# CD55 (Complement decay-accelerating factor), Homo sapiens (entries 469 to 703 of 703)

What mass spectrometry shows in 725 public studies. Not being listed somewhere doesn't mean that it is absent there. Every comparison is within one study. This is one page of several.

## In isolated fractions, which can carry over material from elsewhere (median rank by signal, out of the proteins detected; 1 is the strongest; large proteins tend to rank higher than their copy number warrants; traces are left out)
- AGS cells, extracellular vesicles (Homo sapiens with Helicobacter pylori)  no. 400 of 1600 (1 study)
- ASC52telo cells, extracellular vesicles  no. 640 of 3700 (1 study)
- lung, soluble fraction  no. 520 of 2300 (1 study)
- ascites, extracellular vesicles  no. 610 of 2900 (1 study)
- metastatic melanoma tissue, extracellular vesicles  no. 870 of 6000 (1 study)
- LoVo cells, extracellular vesicles  no. 500 of 2000 (1 study)
- HT-29 cells, extracellular vesicles  no. 540 of 2300 (1 study)
- MCF-7 cells, extracellular vesicles  no. 520 of 2100 (1 study)
- myeloma plasma cells, cell surface  no. 550 of 2000 (1 study)
- HEK293 cells, mitochondria  no. 1000 of 6900 (3 studies, 870 to 2000)
- engineered vascular tissue, soluble extract  no. 1100 of 8100 (1 study)
- COLO 205 cells, culture medium  no. 600 of 2200 (1 study)
- K562 cells, lysosomes  no. 800 of 3700 (1 study)
- KG-1a cells, SMA-resistant membranes  no. 700 of 2700 (1 study)
- K562 cells, lysosomal insoluble fraction  no. 870 of 3600 (1 study)
- white matter, extracellular vesicles  no. 870 of 3500 (1 study)
- MDA-MB-231 cells, membranes  no. 980 of 4300 (1 study)
- vascular smooth muscle cells, extracellular vesicles  no. 1100 of 3900 (1 study)
- hippocampus, lysis buffer extract  no. 1200 of 4300 (1 study)
- LS1034 cells, culture medium  no. 1600 of 5700 (1 study)
- engineered vascular tissue, ECM-enriched extract (guanidine)  no. 2100 of 7800 (1 study)

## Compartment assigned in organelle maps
- plasma membrane  Flp-In 293 cells, MRC-5 cells, fibroblasts, U2OS cells, SGBS preadipocytes, A549 cells

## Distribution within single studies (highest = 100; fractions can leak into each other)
- stomach cancer cell lines 100, pancreas cancer cell lines 87, prostate cancer cell lines 60, urinary tract cancer cells 55, down to autonomic ganglia cancer cell lines 11
- hCMEC/D3 cells plasma membrane 100, hCMEC/D3 cells crude membranes 59, HBMEC/ciB cells plasma membrane 41, HBMEC/ciB cells crude membranes 23
- HCC1569 cells 100, MCF7 cells 95, HCC70 cells 83, HCC1954 cells 83, down to HCC1187 cells 49
- SUM149PT cells 100, MCF7 cells 86, BT-20 cells 72, CAL-51 cells 72, down to MDA-MB-157 cells 44
- MDA-MB-231 cells 100, SUM185PE cells 48, BT-549 cells 48, HCC1937 cells 47, down to HCC2157 cells 38
- foreskin fibroblasts 100, induced pluripotent stem cells 42, embryoid bodies 31
- HT-29 cells 100, RKO cells 39, induced pluripotent stem cells 24
- foreskin fibroblasts 100, embryonic stem cells 38, embryoid bodies 33
- embryoid bodies 100, foreskin fibroblasts 92, embryonic stem cells 43
- REH cells cell surface 100, EBV B lymphoblastoid cells cell surface 63, RS4;11 cells cell surface 31
- OCI-AML2 cells 100, HEL92.1.7 cells 66, UT-7 cells 65, RS4;11 cells 46, down to SIG-M5 cells 9
- A375 cells 100, SK-MEL-3 cells 96, SH-4 cells 33, RPMI-7951 cells 23, down to G-361 cells 13
- SU.86.86 cells 100, TT cells 90, KYSE-270 cells 81, COR-L24 cells 17
- Caco-2 cells membranes 100, PNT2 cells membranes 12
- HUVEC 100, iPSC-derived endothelial cells 7, induced pluripotent stem cells 4
- CAL-33 cells 100, HEK293T cells 35, Jurkat cells 13
- stromal vascular fraction 100, white adipose tissue 83
- SNU-182 cells 100, HepG2 cells 42, PH5CH hepatocytes 41, SNU-387 cells 30, down to HLF cells 7
- K562 cells 100, MCF7 cells 76, LPS141 cells 72, NCI-H1975 cells 70, down to NCI-H2030 cells 35
- AsPC-1 cells 100, SW1990 cells 24, HPAC cells 15, Panc 10.05 cells 10, down to MIA PaCa-2 cells 2
- GAMG cells 100, A549 cells 65, RKO cells 40, K562 cells 30, down to Jurkat cells 4
- SNU-182 cells 100, HepG2 cells 42, PH5CH cells 41, PH5CH-LTm cells 34, down to HLF cells 7
- NCI-H1437 cells culture medium 100, NCI-H1975 cells culture medium 54, NCI-H23 cells culture medium 12
- GIN31 cells membranes 100, GIN8 cells membranes 59, astrocytes membranes 37
- MOLM-16 cells 100, K562 cells 45, NOMO-1 cells 34
- MDA-MB-231 cells 100, MCF10A cells 16, BT-549 cells 2
- fractions of MDA-MB-231 cells: motile vesicles 100, large extracellular vesicles 83, small extracellular vesicles 82, blebbisomes 49

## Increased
- human A375 melanoma cells | auranofin vs untreated control | 1.7× (n=3)
- human A375 melanoma cells | gemcitabine (20 nM, 24 h) vs untreated | 1.5× (n=3)
- human A375 melanoma cells | riboflavin-deficient vs 1 µM riboflavin medium, 96 h | 1.5× (n=5)
- human A375 melanoma cells | CR-1-31-B (10 nM, 36 h) vs DMSO | 1.6× (n=4)
- BRAF-inhibitor-resistant human A375R melanoma cells selected with PLX4032 vs human A375 melanoma cells | BRAF-inhibitor-resistant A375R vs parental A375, both DMSO-treated | 1.8× (n=4)
- human A549 cells | influenza A virus infection (18 h) vs mock | 1.8× (n=3)
- extracellular vesicles isolated from human amniotic fluid | term vs second trimester gestation | 7.9× (n=6)
- human ASC/TERT1 adipose-derived mesenchymal stem cells carrying an empty vector | osteogenic induction for 14 days vs growth medium (day 0), mock control cells | 2× (n=3)
- primary human brain astrocytes cultured from healthy cortical tissue | SARS-CoV-2 infection vs mock | 2.2× (n=3)
- primary human brain astrocytes cultured from healthy cortical tissue | HIV-1 and SARS-CoV-2 co-infection vs mock | 1.9× (n=3)
- primary B cells isolated from human peripheral blood and cultured | EBV infection (2 days) vs uninfected | 1.4× (n=3)
- purified blood neutrophil granulocytes from humans | leukocyte adhesion deficiency vs healthy | 2× (n=3)
- human Caco-2 cells | TNFa-mix vs untreated | 1.6× (n=6)
- human Calu-3 lung adenocarcinoma cells | ancestral SARS-CoV-2 (3 days) vs not infected | 1.4× (n=3)
- human Calu-3 lung adenocarcinoma cells | alpha variant SARS-CoV-2 (3 days) vs not infected | 1.4× (n=3)
- human Calu-3 lung adenocarcinoma cells | ancestral SARS-CoV-2 (7 days) vs UV-inactivated ancestral virus | 1.8× (n=3)
- human Calu-3 lung adenocarcinoma cells | ancestral SARS-CoV-2 (7 days) vs not infected | 2× (n=3)
- human Calu-3 lung adenocarcinoma cells | alpha variant SARS-CoV-2 (7 days) vs not infected | 2.1× (n=3)
- primary human intrahepatic cholangiocytes grown in culture | 3 µM Compound X (18 h) vs DMSO vehicle | 1.7× (n=3)
- colorectal cancer patient-derived organoid cells expanded in culture | interferon gamma (600 ng/ml, 48 h) vs DMSO vehicle control | 2.1× (n=3)
- colorectal adenocarcinoma tissue of colorectal cancer patients vs colonic mucosa of colorectal cancer patients | colorectal adenocarcinoma vs matched benign colonic mucosa | 1.9× (n=15)
- cultured human cells (FamB set) | Torin vs DMSO | 1.5× (n=4)
- secreted proteins in conditioned medium of cultured human cells | STM METTL3 inhibitor vs DMSO | 1.3× (n=4)
- cultured human cells | STM METTL3 inhibitor vs DMSO | 2.1× (n=4)
- conditioned medium of human DiFi colorectal cancer cells | 3D bioreactor vs 2D plate culture, supermeres | 7.2× (n=3)
- embryoid bodies differentiated from human HS980 embryonic stem cells vs human HS980 embryonic stem cells | embryoid body differentiation vs undifferentiated stem cells | 2.3× (n=3)
- FACS-sorted erythroid cells from in vitro differentiation of human CD34+ hematopoietic stem and progenitor cells | orthochromatic stage vs polychromatophilic stage | 2.8× (n=4)
- human gingival fibroblasts cultured in vitro | HSV-1 infection 36 h vs 0 h | 2.3× (n=3)
- human gingival fibroblasts cultured in vitro | HSV-1 infection 48 h vs 0 h | 2.7× (n=3)
- human gingival fibroblasts cultured in vitro | HSV-1 infection 72 h vs 0 h | 3× (n=3)
- patient-derived GNS166 glioma stem cells cultured as adherent neural stem cell cultures | 5 µM FRB44 vs untreated | 1.5× (n=4)
- patient-derived GNS166 glioma stem cells cultured as adherent neural stem cell cultures | 5 µM FRB56 vs untreated | 1.6× (n=4)
- human HCT116 cells with auxin-inducible degron-tagged UPF1 | auxin-induced UPF1 depletion (18 h) vs DMSO | 1.6× (n=5)
- human HCT116 cells with auxin-inducible degron-tagged UPF1 | auxin-induced UPF1 depletion (24 h) vs DMSO | 1.8× (n=4)
- human HEK293 cells | FLAG-UPF3A overexpression vs wild type | quantified only in UPF3A overexpression (n=4)
- human HEK293 wild-type cells | hypoxia (1% O2, 1 week) vs normoxia (21% O2) | 1.5× (n=3)
- extracellular vesicles from human HEK-293T cells | TSPAN2 overexpression vs CD63 overexpression | 1.6× (n=3)
- lysosomes purified from human HEK293T cells | LYSET knockout vs wild type | 3.1× (n=3)
- human HepG2 cells | simvastatin (25 µM, 48 h) vs vehicle control | 11× (n=3, technical repeats)
- human HFFF-TERT telomerase-immortalised foreskin fibroblasts | MVA infection with cytosine arabinoside (18 h) vs mock-infected | 1.6× (n=2)
- human HFFF-TERT telomerase-immortalised foreskin fibroblasts | heat-inactivated MVA (18 h) vs mock-infected | 2.4× (n=2)
- human HL-60 clone 15 cells | sodium butyrate (0.5 mM, 5 days) vs undifferentiated | 2.4× (n=4)
- human HL-60 clone 15 cells | sodium butyrate plus IL-5 (5 days) vs undifferentiated | 2.5× (n=4)
- human HT-1080 fibrosarcoma cells | RSL3 vs vehicle (DMSO) | 1.6× (n=3)
- human HT-29 colorectal adenocarcinoma cells | 50 µM mitragynine (24 h) vs DMSO vehicle | 2.9× (n=5)
- human imBMEP-A immortalized bone marrow erythroid progenitor cells | day 7 vs day 0 of differentiation | 4× (n=8)
- human IMR90 lung fibroblasts | replicative senescence vs proliferative cells | 2.4× (n=4)
- human IMR90 lung fibroblasts | replicative senescence vs proliferative | 2.7× (n=4)
- human IMR90 lung fibroblasts | replicative senescence vs proliferative, both treated with 8 uM Bortezomib for 4 h | 2.5× (n=4)
- human iPSC-derived cells carrying doxycycline-inducible NGN2, cultured feeder-free | day 7 of neuronal induction vs undifferentiated iPSCs | 3.7× (n=3)
- human iPSC-derived cells carrying doxycycline-inducible NGN2, cultured feeder-free | day 14 of neuronal induction vs undifferentiated iPSCs | 4× (n=3)
- human induced pluripotent stem cells differentiated into keratinocytes in culture | day 17 of differentiation vs day 0 | 2.1× (n=5)
- human iPSC-derived macrophages (KOLF2 line) differentiated in culture | LPS (24 h) vs unstimulated | 2.9× (n=3)
- human KOLF2.1J iPSCs differentiated into neurons in culture | day 3 of neuronal differentiation vs undifferentiated iPSCs | 4× (n=5)
- human KOLF2.1J iPSCs differentiated into neurons in culture | day 7 of neuronal differentiation vs undifferentiated iPSCs | 4.8× (n=5)
- human KOLF2.1J iPSCs differentiated into neurons in culture | day 10 of neuronal differentiation vs undifferentiated iPSCs | 2.6× (n=5)
- human KOLF2.1J iPSCs differentiated into neurons in culture | day 14 of neuronal differentiation vs undifferentiated iPSCs | 2.6× (n=5); this study has 2 more such comparisons
- human NGN3-inducible iPSC-derived neurons (NGN3m line) differentiated in culture | day 3 vs day 0 of doxycycline-induced NGN3 differentiation | 3.1× (n=3)
- human NGN3-inducible iPSC-derived neurons (NGN3m line) differentiated in culture | day 5 vs day 0 of doxycycline-induced NGN3 differentiation | 3.2× (n=3)
- human jejunal enteroids derived from adult stem cells | basal-out suspension culture vs Matrigel culture, both in differentiation medium for 6 days | 5.8× (n=4)
- human K029A melanoma cells | pitavastatin (24 h) vs DMSO, in BRAF-inhibitor resistant cells | 1.6× (n=3)
- human K029A melanoma cells | chronic BRAF-inhibitor resistant vs parental, both DMSO-treated | 2.1× (n=3)
- chronically BRAF-inhibitor adapted human K029A melanoma cells | pitavastatin (24 h) vs DMSO, in LacZ-expressing cells | 1.8× (n=3)
- human K562 leukemia cells | CDS2 knockout vs control sgRNA | 1.8× (n=4)
- lysosomes isolated by Lyso-IP from human K562 CRISPRi cells (total lysosomal extract) | MYLIP knockdown vs non-targeting control | 1.3× (n=3)
- lysosomes isolated by Lyso-IP from human K562 CRISPRi cells (total lysosomal extract) | ATP6V1E1 knockdown vs non-targeting control | 2× (n=3)
- human K562 chronic myeloid leukemia cells and their imatinib-resistant derivative ImR | imatinib-resistant ImR vs parental K562, both drug-free | 1.6× (n=4)
- human KGN granulosa tumor cells | 50 µM forskolin (24 h) vs ethanol solvent control | 6.4× (n=3)
- IL-2 expanded human MAIT cells isolated from blood and cultured | stimulation (anti-CD3/CD28, IL-12, IL-18, 18 h) vs IL-2 only | 2.7× (n=4)
- FACS-sorted red-labelled human MCF10A breast epithelial cells | coculture with M1B26 cells (bulk red cells) vs MCF10A cells alone | 1.9× (n=5)
- mitochondria isolated from human MCF-7 cells | ruxolitinib vs untreated, both in hypoxia (1% O2) | 1.5×
- human MCF7 breast cancer cells | STARD7 shRNA knockdown vs control shRNA | 2.4× (n=3)
- human MCF7 breast cancer cells | long-term estrogen-deprived (LTED) cells in their own estrogen-free medium vs parental cells in normal medium | 1.7× (n=3)
- human MCF7 breast cancer cells | tamoxifen-resistant (TAMR) cells with 4-hydroxytamoxifen vs parental cells in normal medium | 1.6× (n=3)
- human MCF7 breast cancer cells | long-term estrogen deprivation vs parental regular medium | 1.5× (n=3)
- human MDA-MB-231 breast cancer cells | palbociclib (7 days) vs DMSO, in serum-containing medium | 1.9× (n=2)
- human MDA-MB-231 breast cancer cells | palbociclib (7 days) vs DMSO, serum-free medium for the last 24 h | 1.7× (n=3)
- human MDA-MB-231 breast cancer cells | Melbourne Medium vs conventional DMEM, both in 2D culture | 1.6× (n=4)
- human MDA-MB-231 triple-negative breast cancer cells | TR-57 (150 nM, 48 h) vs DMSO vehicle | 1.8× (n=11)
- human MDA-MB-231 breast cancer cells vs human MCF-10A breast epithelial cells | MDA-MB-231 triple-negative breast cancer cells vs non-tumorigenic MCF-10A cells | 6.1× (n=9)
- in vitro polarized macrophages derived from blood monocytes of healthy donors | M1 polarization (LPS + IFN-gamma) vs M2 polarization (IL-4 + IL-13) | 27× (n=3)
- human NCI-H1944 lung adenocarcinoma cells | IFN-γ (48 h) vs no IFN-γ, both with negative control siRNA | 1.4× (n=3)
- human NCI-H1944 lung adenocarcinoma cells | IFN-γ (48 h) vs no IFN-γ, both with PTP4A1 siRNA | 1.4× (n=3)
- human NCI-H660 cells | compound T (48 h) vs DMSO | 1.5× (n=3)
- pancreatic cells differentiated in vitro from human embryonic stem cell line HUES8 | day 59 duct-like organoids vs day 13 pancreatic progenitors | 1.4× (n=3)
- human PaTu-8902 pancreatic cancer cells | 500 nM brequinar (7 days) vs DMSO | 4.4× (n=3)
- human PaTu-8902 pancreatic cancer cells | 5 uM brequinar (7 days) vs DMSO | 7.2× (n=3)
- human PC3 prostate cancer cells vs human RWPE-1 benign prostate epithelial cells | PC3 prostate cancer cells vs benign RWPE-1 cells, both in MEM | 2.7× (n=3)
- human PC3 cells | compound T (48 h) vs DMSO | 1.8× (n=3)
- human PC-3 prostate cancer cells | β-boswellic acid (50 µM, 48 h) vs untreated | 1.7× (n=3)
- laser-microdissected cells from formalin-fixed prostate tissue of a patient with signet ring cell carcinoma | signet ring carcinoma cells vs non-cancerous epithelial cells | quantified only in signet ring cells (n=3)
- human prostate cancer cell line clones edited with CRISPR-Cas9 | METTL1 knockout vs control | 2.2× (n=8)
- hemoglobin-depleted erythrocyte ghosts from human donor blood | blood frozen at -80 °C for 21 days vs fresh, ghosts | 2.4× (n=3)
- in vitro differentiated human SGBS adipocytes | 10 µM TBBPA vs DMSO (8 days) | 3× (n=4)
- human SKBR3 cells | 10-fold excess cysteine vs complete medium (24 h) | 1.8× (n=3)
- full-thickness skin biopsies from leg wounds of healthy older adults | 2 days after wounding vs 1 day after wounding | 1.3× (n=14)
- human SKOV3-IP1 ovarian cancer cells | 500 nM decitabine vs untreated | quantified only in decitabine (n=3)
- sputum of adults and adolescents | elexacaftor/tezacaftor/ivacaftor therapy (3 months) vs before therapy, in cystic fibrosis | 2.2× (n=33)
- sputum of adults and adolescents | primary ciliary dyskinesia vs cystic fibrosis before therapy | 1.7× (n=29)
- sputum of people with cystic fibrosis | ELX/TEZ/IVA treatment vs baseline before treatment | 2.4× (n=23)
- in vitro stimulated primary human T cells | chronic vs acute stimulation at day 6 | 2.7× (n=3)
- in vitro stimulated primary human T cells | chronic vs acute stimulation at day 8 | 3.4× (n=3)
- human naive pluripotent stem cells differentiated in 2D culture toward trophectoderm | 2% DMSO vs N2B27 medium without DMSO | 1.8×
- human VL-17A cells (HepG2 derivative overexpressing alcohol dehydrogenase and CYP2E1) | 100 mM ethanol for 48 h vs untreated | 2.1× (n=5)

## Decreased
- human 22Rv1 prostate cancer cells vs human RWPE-1 benign prostate epithelial cells | 22Rv1 prostate cancer cells vs benign RWPE-1 cells, both in MEM | quantified only in RWPE-1 MEM (n=3)
- adrenal gland tissue from children | adrenocortical tumour vs normal adrenal tissue | 2.7× (n=32)
- primary B cells isolated from human peripheral blood and cultured | EBV infection (4 days) vs uninfected | 1.4× (n=3)
- primary B cells isolated from human peripheral blood and cultured | EBV infection (7 days) vs uninfected | 2.3× (n=3)
- primary B cells isolated from human peripheral blood and cultured | EBV infection (14 days) vs uninfected | 2.8× (n=3)
- primary B cells isolated from human peripheral blood and cultured | EBV infection (28 days) vs uninfected | 3.7× (n=3)
- human BT-549 breast cancer cells vs human MCF-10A breast epithelial cells | BT-549 triple-negative breast cancer cells vs non-tumorigenic MCF-10A cells | 5× (n=9)
- cerebrospinal fluid from human patients | subarachnoid hemorrhage vs control | 2.2× (n=4)
- embryoid bodies differentiated from human hi12 iPSCs vs human hi12 induced pluripotent stem cells | embryoid bodies vs iPSCs | 1.4× (n=3)
- human HCC827 lung adenocarcinoma cells | gefitinib-resistant HCC827/GR vs parental HCC827 | 2× (n=3)
- human HCT116 colorectal cancer cells | BRG1 knockout after 8 months vs early time point | 1.5× (n=2)
- human HEK293 cells | BI03058451 (1 µM, 24 h) vs DMSO | 1.4× (n=3)
- human HEK293 cells | CC-885 (1 µM, 24 h) vs DMSO | 1.5× (n=3)
- induced hepatocytes differentiated from human iPSCs in culture vs human induced pluripotent stem cells | induced hepatocytes vs iPSCs, both control | 1.7× (n=5)
- human induced pluripotent stem cells 201B7 vs human dermal fibroblasts HDF1388 in culture | iPSC 201B7 vs parental dermal fibroblasts | 1.8× (n=3)
- human induced pluripotent stem cells differentiated into keratinocytes in culture | passage 0 vs day 17 of differentiation | 2.3× (n=5)
- human Ff-I01 iPSCs differentiated into hepatocyte-like cells in 2D culture | day 13 of differentiation vs day 0 iPSCs | 1.9× (n=3)
- human Ff-I01 iPSCs differentiated into hepatocyte-like cells in 2D culture | day 17 of differentiation vs day 0 iPSCs | 2.2× (n=2)
- human Ff-I01 iPSCs differentiated into hepatocyte-like cells in 2D culture | day 21 of differentiation vs day 0 iPSCs | 1.9× (n=3)
- human JMSU1 bladder cancer cells | erdafitinib-resistant vs parental | 4.7× (n=3)
- human K029A melanoma cells | pitavastatin plus GGPP vs pitavastatin alone, in BRAF-inhibitor resistant cells | 1.7× (n=3)
- human LNCaP prostate cancer cells vs human RWPE-1 benign prostate epithelial cells | LNCaP prostate cancer cells vs benign RWPE-1 cells, both in MEM | quantified only in RWPE-1 MEM (n=3)
- lung tissue biopsies from adult patients | idiopathic pulmonary fibrosis vs control | 2.7× (n=11)
- lung tissue of non-small cell lung cancer patients | lung tumor vs normal tumor-adjacent tissue | 4.9× (n=25)
- insoluble ECM fraction of human lung tissue | idiopathic pulmonary fibrosis vs non-ILD control | 2.9× (n=5)
- soluble protein fraction of human lung tissue | idiopathic pulmonary fibrosis vs non-ILD control | 4.6× (n=5)
- early-stage non-small cell lung cancer tumours | squamous cell carcinoma vs adenocarcinoma | 1.5× (n=32)
- early-stage non-small cell lung cancer tumours | large cell neuroendocrine carcinoma vs adenocarcinoma | 1.6× (n=10)
- primary non-small cell lung tumours from patients | squamous cell carcinoma vs adenocarcinoma | 2.1× (n=24)
- primary human myotubes differentiated in culture from skeletal muscle myoblasts in serum-free medium | IGF1 supplementation vs none, day 8 of differentiation | 2.6× (n=4)
- primary human myotubes differentiated in culture from skeletal muscle myoblasts in serum-free medium | IGF1 supplementation vs none, day 10 of differentiation | 1.6× (n=4)
- human OE33 oesophageal adenocarcinoma cells | radioresistant OE33R vs parental radiosensitive OE33P | 1.9× (n=4)
- human PANC-1 pancreatic cancer cells | RMC-7977 (168 h) vs DMSO | 1.8× (n=3)
- human PC-3 prostate cancer cells | long-term zinc treatment vs untreated | 6.6× (n=3)
- human RPE1 cells arrested in G1 with palbociclib | palbociclib alone (enlarged) vs palbociclib plus Torin1 for 6 days | 1.9× (n=3)
- human RPE1 cells arrested in G1 with palbociclib | enlarged cells vs contact-inhibited cells, both in palbociclib for 6 days | 1.4× (n=3)
- full-thickness skin biopsies from leg wounds of healthy older adults | 7 days after wounding vs 1 day after wounding | 1.3× (n=14)
- urine of adult people | CKD stage 5 vs healthy controls | 3× (n=6)
- urine of adult people | CKD stage 5 vs CKD stage 1 | 2.2× (n=9)
- voided urine of symptomatic post-menopausal women | endometrial cancer vs symptomatic controls without cancer | 1.5× (n=49)
- uterine fibroid tissue from women undergoing surgery vs uterine myometrium tissue from women undergoing surgery for uterine fibroids | fibroid vs myometrium | 1.4× (n=39)

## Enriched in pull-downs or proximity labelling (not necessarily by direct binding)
- streptavidin pull-downs of surface proximity-biotinylated proteins from human BLM melanoma cells | anti-PD-L1 proximity biotinylation pull-down vs IgG1 isotype control | 6.4× (n=3)
- StcE E447D mucin pull-downs from human Capan-2 pancreatic cancer cell lysate vs human Capan-2 pancreatic cancer cell lysate | StcE E447D pull-down vs unenriched lysate | 4500× (n=3)
- anti-HA pull-downs from human HEK293 cells | wild-type HA-N-MYC pull-down vs control pull-down | 5.4× (n=2)
- anti-HA pull-downs from human HEK293 cells | P44L HA-N-MYC pull-down vs control pull-down | 4.9× (n=2)
- GlcNAz click-chemistry pull-downs from human HEK293T cells | GlcNAz labeling vs no GlcNAz | 11× (n=3)
- cell surface of human 293T cells | biotinylated glycoproteins vs non-biotinylated background, parental cells | 57× (n=4)
- StcE E447D mucin pull-downs from human K562 leukemia cell lysate vs human K562 leukemia cell lysate | StcE E447D pull-down vs unenriched lysate | 2100× (n=3)
- streptavidin pull-downs of newly synthesized extracellular matrix proteins from human NCI-H358 lung carcinoma cells grown in decellularized rat lung scaffolds | Ac4GalNAz-labelled pull-down vs vehicle (DMSO) pull-down | 3× (n=3)
- streptavidin pull-downs of newly synthesized extracellular matrix proteins from human NCI-H358 lung carcinoma cell tumoroids | Ac4GalNAz-labelled pull-down vs vehicle (DMSO) pull-down | 50× (n=4)
- StcE E447D mucin pull-downs from human OVCAR-3 ovarian cancer cell lysate vs human OVCAR-3 ovarian cancer cell lysate | StcE E447D pull-down vs unenriched lysate | 2300× (n=3)
- StcE E447D mucin pull-downs from human SK-BR-3 breast cancer cell lysate vs human SK-BR-3 breast cancer cell lysate | StcE E447D pull-down vs unenriched lysate | 1600× (n=3)
- NeutrAvidin pull-downs from polarized human T84 cell monolayers on transwell inserts | basolateral biotinylated pull-down vs non-biotinylated background | 13× (n=4)

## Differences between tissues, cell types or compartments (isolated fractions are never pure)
- guanidine-HCl extracts of thoracic aortic aneurysm tissue from patients | anion exchange late peak vs protein extract | 13× lower (n=4)
- Homo sapiens | blood outgrowth endothelial cells vs umbilical vein endothelial cells, both untreated | 2.4× higher (n=3)
- Homo sapiens cardiac progenitor cells extracellular vesicles | P1 subpopulation vs unfractionated bulk sEVs | 2.5× higher (n=4)
- small extracellular vesicles from human cardiac progenitor cell cultures, SEC-separated | P1 vs P2 subpopulation | 2.6× higher (n=4)
- small extracellular vesicles from human cardiac progenitor cell cultures, SEC-separated | P3 vs P2 subpopulation | 1.8× lower (n=4)
- Homo sapiens cerebrospinal fluid | extracellular vesicles vs input CSF | 2.2× lower (n=2, technical repeats)
- conditioned medium of human DiFi colorectal cancer cells | supermeres vs extracellular vesicle pellet, 3D culture | quantified only in Supermere 3D (n=3)
- conditioned medium of human DiFi colorectal cancer cells grown in a 3D hollow-fiber bioreactor | non-vesicular fraction vs small EVs | 8.8× lower (n=4)
- laser-capture microdissected formalin-fixed lung tissue from humans | fibroblastic foci vs IPF alveoli | 3.6× lower (n=12)
- Homo sapiens | fibroblasts vs iPSCs | 2.4× higher (n=3)
- Homo sapiens | foreskin fibroblasts vs H9 embryonic stem cells | 2.6× higher (n=3)
- Homo sapiens | foreskin fibroblasts vs HS980 embryonic stem cells | 2.1× higher (n=3)
- Homo sapiens foreskin fibroblasts | nuclear vs cytoplasmic fraction, mock-infected | quantified only in Nucleus mock (n=3)
- Homo sapiens plasma membrane | HBMEC/ciB vs hCMEC/D3 plasma membrane | 2.4× lower (n=3)
- Homo sapiens hCMEC/D3 cells | plasma membrane vs crude membrane in hCMEC/D3 cells | 1.6× higher (n=3)
- Homo sapiens | HLE cells vs PH5CH hepatocytes | 3.5× lower (n=3)
- Homo sapiens | HT-29 cells vs iPSCs | 4.1× higher (n=3)
- Homo sapiens | HUVECs vs iPSCs | 19× higher (n=3)
- Homo sapiens | hiPS cells vs HEK293 cells, both carrying inducible KRAB-dCas9 | 8.8× lower (n=3)
- Homo sapiens | low-density vs normal-density neutrophils, both from G-CSF-treated donors | 12× lower (n=6)
- Homo sapiens | low-density vs normal-density neutrophils, both after surgery | 5.8× lower (n=4)
- Homo sapiens | MCF-7 vs HEK293 cells | 3.1× higher (n=3)
- Homo sapiens | ductal organoids vs exocrine tissue | quantified only in Ductal organoids (n=2)
- Homo sapiens | stroma vs tumor epithelium | 4.2× higher (n=15)
- Homo sapiens | RKO cells vs iPSCs | 1.6× higher (n=3)
- Homo sapiens | skull vs pelvis | 1.6× higher (n=15)
- human SW480 colorectal cancer cells | small extracellular vesicles vs cell lysate | quantified only in SW480 sEV (n=3)
- human SW480 colorectal cancer cells | large extracellular vesicles vs cell lysate | quantified only in SW480 lEV (n=3)

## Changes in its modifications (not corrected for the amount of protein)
- K142 acetylation (P08174): human HAP1 cells | HDAC3 knockout with catalytically inactive HDAC3 vs wild type | 1.6× lower (n=3)